# SFI1, Protein SFI1 homolog in Homo sapiens

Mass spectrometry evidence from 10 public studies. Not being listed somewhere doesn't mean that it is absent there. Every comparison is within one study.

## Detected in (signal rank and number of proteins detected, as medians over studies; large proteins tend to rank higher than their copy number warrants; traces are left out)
* SW1463 cells  #2600 of 8600 (1 study)
* lung tumor  #3000 of 6800 (2 studies, 2300 to 3600)
* lymphoma cell lines  #4100 of 9100 (1 study)
* K029A cells  #4200 of 6600 (1 study)
* T-ALL cells  #4800 of 7500 (1 study)
* iPSC-derived cardiomyocytes  #6300 of 11000 (1 study)

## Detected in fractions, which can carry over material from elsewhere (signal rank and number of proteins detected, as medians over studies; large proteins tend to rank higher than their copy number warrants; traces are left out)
* MDA-MB-231 cells, mitochondria  #600 of 2100 (1 study)
* HEK293F cells, cytosol  #750 of 2900 (1 study)

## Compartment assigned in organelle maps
* centrosome  HEK293 cells

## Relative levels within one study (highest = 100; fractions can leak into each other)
* MDA-MB-231 cells mitochondria 100, T47D cells mitochondria 72, MCF-12F cells mitochondria 9